== F-box only protein 42 (Fbxo42), Mus musculus ==

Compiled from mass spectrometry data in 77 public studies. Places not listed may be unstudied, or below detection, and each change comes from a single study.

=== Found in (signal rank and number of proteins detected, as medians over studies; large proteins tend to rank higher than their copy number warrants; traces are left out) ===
- corpus callosum [rank 1500 of 4500 (1 study)]
- primary neurons [rank 2300 of 9200 (1 study)]
- cancer-associated fibroblasts [rank 2100 of 5500 (1 study)]
- reticulocytes [rank 1700 of 2700 (1 study)]
- small intestine [rank 2900 of 6900 (1 study)]
- cortex [rank 2900 of 6700 (1 study)]
- prefrontal cortex [rank 2900 of 6400 (1 study)]
- late 1-cell embryo [rank 2700 of 5200 (2 studies)]
- intestinal crypts [rank 2400 of 4100 (1 study)]
- IMG microglial cells [rank 3700 of 8300 (1 study)]
- testis [rank 4000 of 9500 (2 studies, 3400 to 4600)]
- B16-F10 cells [rank 3700 of 7400 (1 study)]
- spleen [rank 3700 of 7100 (2 studies, 3500 to 3800)]
- B16 cells [rank 3300 of 5600 (1 study)]
- MII oocytes [rank 3200 of 5200 (2 studies, 3100 to 3300)]
- embryonic stem cells [rank 3800 of 7200 (4 studies, 3100 to 4500)]
- sciatic nerve [rank 4100 of 6700 (2 studies, 3700 to 4500)]
- brain [rank 4200 of 7100 (8 studies, middle half 3100 to 4800)]
- hippocampus [rank 4200 of 6800 (7 studies, 1500 to 5800)]
- embryo head [rank 4400 of 7400 (1 study)]
- pluripotent stem cells [rank 4300 of 7000 (1 study)]
- striatum [rank 4500 of 7700 (2 studies, 4100 to 5000)]
- CD8+ T cells [rank 4600 of 7700 (1 study)]
- cerebral cortex [rank 4500 of 7000 (4 studies, 3700 to 4700)]
- podocytes [rank 4700 of 7400 (1 study)]
- Hepa 1-6 cells [rank 4800 of 7800 (1 study)]
- NSC-34 cells [rank 4400 of 6300 (1 study)]
- embryonic fibroblasts [rank 4500 of 6500 (1 study)]
- N9 microglia [rank 4400 of 6300 (1 study)]
- retina [rank 4700 of 7300 (1 study)]
- cortical neurons [rank 5100 of 8600 (1 study)]
- lung [rank 5400 of 9400 (2 studies, 4800 to 6100)]
- subcutaneous adipose tissue [rank 5300 of 8700 (1 study)]
- spinal cord stem cell cultures [rank 5300 of 7700 (1 study)]
- MIN6 cells [rank 5500 of 8300 (1 study)]
- visceral adipose tissue [rank 5700 of 8700 (1 study)]
- dorsal root ganglion [rank 6000 of 8800 (2 studies, 5300 to 6600)]
- hepatoma cells [rank 5900 of 8600 (1 study)]

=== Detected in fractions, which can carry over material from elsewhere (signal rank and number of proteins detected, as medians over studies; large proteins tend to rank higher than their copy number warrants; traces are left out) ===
- cerebral cortex, cytosol [rank 300 of 8200 (1 study)]
- hippocampus, cytosol [rank 320 of 7800 (1 study)]
- cerebral cortex, synaptosomes [rank 600 of 8100 (1 study)]
- hippocampus, synaptosomes [rank 850 of 8100 (1 study)]

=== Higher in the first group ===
- primary B cells from mouse lymph nodes, activated in culture; LPS + IL-4 stimulation vs naive: 7.1x (n=3)
- CD19+ B cells sorted from lymph nodes of adult C57BL/6 mice; LPS and IL-4 (24 h) vs naive: 7.2x (n=3)
- activated OT-1 CD8 T cells expanded in culture from mouse lymph nodes, fixed and sorted by cell cycle phase; late G1 (high phospho-Rb) vs G0/early G1 (low phospho-Rb): 2x (n=3)
- mouse oocytes and preimplantation embryos; late 1-cell embryo vs MII oocyte: 1.6x (n=3)
- quiescent primary lung fibroblasts from mice, grown to confluence in culture; 32 °C vs 37 °C, both in 350 mOsm/l medium: 1.3x (n=2)
- oocytes isolated from mouse ovaries; postnatal day 5 vs day 2: 6x (n=6)
- sorted blood reticulocytes of mice; Ube2h conditional knockout (Vav1-Cre) vs wild type: 1.4x (n=3)
- sorted male germ cells from mouse testis; round spermatids vs late diplotene spermatocytes: 1.8x (n=3)

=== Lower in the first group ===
- bone marrow-derived macrophages differentiated in vitro with M-CSF from C57BL/6J mice; LPS plus dexamethasone vs LPS alone (24 h): 1.9x (n=4)
- mouse embryonic fibroblasts and early iPSC colonies during reprogramming with Yamanaka factors; CYLD-deficient vs wild-type, day 3 of reprogramming: 2.3x (n=3)
- mouse embryonic stem cell-derived gastruloids; 96 h vs 0 h: quantified only in 0 h (n=3)
- mouse embryonic stem cell-derived gastruloids; 120 h vs 0 h: quantified only in 0 h (n=3)
- mouse embryonic stem cell-derived gastruloids; 72 h vs 0 h: 1.8x (n=3)
- mouse oocytes and preimplantation embryos; late 2-cell embryo vs late 1-cell embryo: 2.4x (n=3)
- cultured primary mouse mast cells; IgE, IL-4 and IL-33 vs untreated: quantified only in untreated (n=4)
- spleen of C57BL/6J mice; 4 weeks vs 1 week of age: 1.7x (n=10)
- testes of adult mice; Mov10l1 conditional knockout vs littermate control: 3x (n=5)

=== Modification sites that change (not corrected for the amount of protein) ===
- S365 phosphorylation (Q6PDJ6): 3T3-L1 adipocytes differentiated in culture from fibroblasts; BCNU and auranofin (2 h) vs untreated, both stimulated with insulin: 2.4x higher (n=4)
- S365 phosphorylation (Q6PDJ6): 3T3-L1 adipocytes differentiated in culture from fibroblasts; insulin stimulation vs no insulin, both untreated: 2.7x higher (n=4)
- S365 phosphorylation (Q6PDJ6): mouse 3T3-L1 adipocytes differentiated in culture; insulin (100 nM, 10 min) vs no insulin, in control cells: 2.5x higher (n=6)
- S365 phosphorylation (Q6PDJ6): mouse 3T3-L1 adipocytes differentiated in culture; insulin (100 nM, 10 min) vs no insulin, in dexamethasone-treated cells: 4.3x higher (n=4)
- S365 phosphorylation (Q6PDJ6): mouse 3T3-L1 adipocytes differentiated in culture; insulin (100 nM, 10 min) vs no insulin, in MPQ-treated cells: 2.2x higher (n=4)
- S365 phosphorylation (Q6PDJ6): mouse 3T3-L1 adipocytes differentiated in culture; insulin (100 nM, 10 min) vs no insulin, in antimycin A-treated cells: 2.3x higher (n=4)
- S365 phosphorylation (Q6PDJ6): mouse 3T3-L1 adipocytes differentiated in culture; chronic insulin vs untreated, both insulin-stimulated: 2.9x lower (n=4)
- S365 phosphorylation (Q6PDJ6): mouse Ba/F3 cells expressing FLT3-ITD with the insertion in the juxtamembrane domain; quizartinib (24 h) vs untreated: 2.3x lower (n=4)
- S365 phosphorylation (Q6P3S6): Erk1-knockout, Erk2-null mouse embryonic stem cells expressing analogue-sensitive Erk2 Q103A and inducible cRAF-ErT2; 4OHT induction of cRAF-ErT2 (2 h) vs non-induced, both with DMSO: 2x higher (n=3)
- S365 phosphorylation (Q6P3S6): Erk1-knockout, Erk2-null mouse embryonic stem cells expressing analogue-sensitive Erk2 Q103A and inducible cRAF-ErT2; 1-NM-PP1 vs DMSO pretreatment, both with 4OHT induction: 1.9x lower (n=3)
- S373 phosphorylation (Q6PDJ6): ULK1/ULK2 double knockout mouse embryonic fibroblasts; HBSS starvation (1 h) vs fed DMEM, in ULK1-re-expressing cells: 2.6x lower (n=5)
- S373 phosphorylation (Q6P3S6): Erk1-knockout, Erk2-null mouse embryonic stem cells expressing analogue-sensitive Erk2 Q103A and inducible cRAF-ErT2; 4OHT induction of cRAF-ErT2 (2 h) vs non-induced, both with DMSO: 1.9x higher (n=3)
- S373 phosphorylation (Q6P3S6): Erk1-knockout, Erk2-null mouse embryonic stem cells expressing analogue-sensitive Erk2 Q103A and inducible cRAF-ErT2; 1-NM-PP1 vs DMSO pretreatment, both with 4OHT induction: 1.9x lower (n=3)
- S376 phosphorylation (Q6P3S6): Erk1-knockout, Erk2-null mouse embryonic stem cells expressing analogue-sensitive Erk2 Q103A and inducible cRAF-ErT2; 4OHT induction of cRAF-ErT2 (2 h) vs non-induced, both with DMSO: 2.2x higher (n=3)
- S376 phosphorylation (Q6P3S6): Erk1-knockout, Erk2-null mouse embryonic stem cells expressing analogue-sensitive Erk2 Q103A and inducible cRAF-ErT2; 1-NM-PP1 vs DMSO pretreatment, both with 4OHT induction: 1.8x lower (n=3)
- S393 phosphorylation (Q6PDJ6): cultured hippocampal neurons from mouse embryos (DIV21); high KCl (56 mM, 5 min) vs low KCl (5.6 mM, 5 min): 1.9x lower (n=4)
- S429 phosphorylation (Q6PDJ6): mouse 3T3-L1 adipocytes differentiated in culture; dexamethasone vs untreated, both insulin-stimulated: 1.7x lower (n=4)
- S429 phosphorylation (Q6PDJ6): mouse 3T3-L1 adipocytes differentiated in culture; dexamethasone vs untreated, both unstimulated: 2.1x lower (n=4)
- S488 phosphorylation (Q6PDJ6): mouse 3T3-L1 adipocytes differentiated in culture; insulin (100 nM, 10 min) vs no insulin, in control cells: 1.9x lower (n=6)
- S488 phosphorylation (Q6PDJ6): mouse 3T3-L1 adipocytes differentiated in culture; insulin (100 nM, 10 min) vs no insulin, in dexamethasone-treated cells: 1.5x lower (n=4)
- S488 phosphorylation (Q6PDJ6): mouse 3T3-L1 adipocytes differentiated in culture; insulin (100 nM, 10 min) vs no insulin, in MPQ-treated cells: 2.2x lower (n=4)
- S488 phosphorylation (Q6PDJ6): mouse Ba/F3 cells expressing FLT3-ITD with the insertion in the juxtamembrane domain; quizartinib (24 h) vs untreated: 2x lower (n=4)
- S488 phosphorylation (Q6PDJ6): mouse NMuMG mammary epithelial cells stably expressing the indicated construct; Fgfr2 lacking exon 18 overexpression vs GFP: 1.6x lower (n=4)
- S552 phosphorylation (Q6PDJ6): mouse Ba/F3 cells expressing FLT3-ITD with the insertion in the juxtamembrane domain; quizartinib (24 h) vs untreated: 1.9x lower (n=4)
- T378 phosphorylation (Q6PDJ6): mouse embryonic stem cells grown in SILAC medium; etoposide (0.5 µM, 4 h) vs untreated: 2.6x lower (n=2)
- T419 phosphorylation (Q6PDJ6): cortex of 4-6 week-old mice; TrkC D240A;D242A knock-in vs wild type: 1.7x higher (n=4)
- T539 phosphorylation (Q6PDJ6): mouse Ba/F3 cells expressing FLT3-ITD with the insertion in the juxtamembrane domain; quizartinib (24 h) vs untreated: 1.9x lower (n=4)
- T539 and/or S552 phosphorylation (Q6PDJ6): mouse NMuMG mammary epithelial cells stably expressing the indicated construct; Fgfr2 lacking exon 18 overexpression vs GFP: quantified only in GFP control (n=4)